# Mus musculus MAM and LDL-receptor class A domain-containing protein 1 (Malrd1)

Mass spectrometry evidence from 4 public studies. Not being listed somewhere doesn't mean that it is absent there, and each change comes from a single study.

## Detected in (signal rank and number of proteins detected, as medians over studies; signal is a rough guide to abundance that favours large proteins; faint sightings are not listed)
small intestine epithelium | no. 2400 of 4900 (1 study)
small intestine | no. 4000 of 6900 (1 study)

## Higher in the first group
postnatal day 5 vs day 2 [oocytes isolated from mouse ovaries]: 9.9x (n=6)
postnatal day 10 vs day 5 [oocytes isolated from mouse ovaries]: 2.2x (n=6)

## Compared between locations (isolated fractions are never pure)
villi vs crypts, both pair-fed [Mus musculus]: 1.7x higher (n=7)